# S100A11 – Protein S100 in Equus caballus

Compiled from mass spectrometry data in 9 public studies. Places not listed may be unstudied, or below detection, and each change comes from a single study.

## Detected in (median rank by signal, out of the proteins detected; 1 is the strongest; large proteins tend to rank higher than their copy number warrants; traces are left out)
* endometrium | rank 34 of 2000 (1 study)
* superficial digital flexor tendon | rank 130 of 4600 (1 study)
* deep digital flexor tendon | rank 120 of 3900 (1 study)
* common digital extensor tendon | rank 120 of 3800 (1 study)
* articular cartilage | rank 200 of 3000 (1 study)
* right atrium | rank 370 of 3900 (2 studies, 230 to 500)
* left atrium | rank 430 of 3800 (2 studies, 240 to 620)
* myofibroblasts | rank 420 of 3200 (1 study)
* right ventricle | rank 560 of 4600 (1 study)
* left ventricle | rank 510 of 3600 (2 studies, 350 to 680)
* yolk sac fluid | rank 330 of 660 (1 study)
* seminal plasma | rank 380 of 550 (1 study)
* dental pulp | rank 600 of 880 (1 study)

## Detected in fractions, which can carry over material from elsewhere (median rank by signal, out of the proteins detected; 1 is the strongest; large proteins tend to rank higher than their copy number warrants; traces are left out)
* co-culture, culture medium | rank 180 of 600 (1 study)